# THO complex subunit 2 (Thoc2), Rattus norvegicus [A0A0G2K8V3]

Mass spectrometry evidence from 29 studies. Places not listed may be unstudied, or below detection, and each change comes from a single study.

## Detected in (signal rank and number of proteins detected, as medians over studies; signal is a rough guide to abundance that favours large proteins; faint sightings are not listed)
- R28 cells — #580 of 4200 (1 study)
- thymus — #980 of 3800 (1 study)
- heart primordium — #1400 of 7200 (1 study)
- astrocytes — #1100 of 3700 (1 study)
- primitive heart tube — #1500 of 7100 (1 study)
- neurointermediate lobe of pituitary — #1900 of 7400 (2 studies, 1500 to 2300)
- INS-1E cells — #1900 of 6300 (2 studies, 1600 to 2200)
- prostate — #1800 of 3900 (1 study)
- INS-1 cells — #2100 of 5000 (1 study)
- RCS cells — #1800 of 3400 (1 study)
- oligodendrocyte precursor cells — #1900 of 3400 (1 study)
- cardiomyocytes — #2500 of 5500 (1 study)
- heart — #2800 of 6500 (2 studies, 2700 to 2800)
- atrial cardiomyocytes — #2300 of 4400 (1 study)
- cortical neurons — #2700 of 4700 (1 study)
- NR8383 cells — #3000 of 6000 (1 study)
- liver — #2900 of 5200 (2 studies, 2000 to 3900)
- bone marrow mesenchymal stromal cells — #3600 of 7300 (1 study)
- Sertoli cells — #2900 of 4400 (1 study)
- cerebellum molecular layer — #3200 of 5100 (1 study)
- spinal cord — #3900 of 7100 (1 study)
- kidney — #4100 of 7600 (2 studies, 4000 to 4200)
- glomerulus — #4100 of 6200 (1 study)

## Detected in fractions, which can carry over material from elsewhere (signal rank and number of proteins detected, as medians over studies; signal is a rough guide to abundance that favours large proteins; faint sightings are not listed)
- INS-1E cells, membranes — #760 of 9300 (1 study)
- liver, microsomes — #1100 of 5400 (1 study)
- L6 myoblasts, membranes — #1600 of 6200 (1 study)
- INS-1E cells, nucleus — #2000 of 9300 (1 study)

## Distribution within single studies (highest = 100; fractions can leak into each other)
- fractions of INS-1E cells: membranes 100, nucleus 35, whole 26, cytoplasm 3

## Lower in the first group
- membrane-enriched fraction of rat L6 myoblast cell line differentiated into myotubes | 1 day of differentiation vs undifferentiated myoblasts | 1.3x (n=3)
- membrane-enriched fraction of rat L6 myoblast cell line differentiated into myotubes | 3 days of differentiation vs undifferentiated myoblasts | 1.3x (n=3)
- membrane-enriched fraction of rat L6 myoblast cell line differentiated into myotubes | 7-day myotubes vs undifferentiated myoblasts | 1.6x (n=3)

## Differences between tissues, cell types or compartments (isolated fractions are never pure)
- femoral bone tissue of rats | defect callus with scaffold vs contralateral bone, diabetic rats, 21 days | 1.4x higher (n=4)
- Rattus norvegicus INS-1E cells | cytoplasm vs total lysate | 12x lower (n=3)
- Rattus norvegicus INS-1E cells | membrane fraction vs total lysate | 3.1x higher (n=3)

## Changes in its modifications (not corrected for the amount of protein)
- S1219 phosphorylation (F1M0V4): differentiated rat L6 myotubes | aripiprazole vs untreated | 5.4x lower (n=4)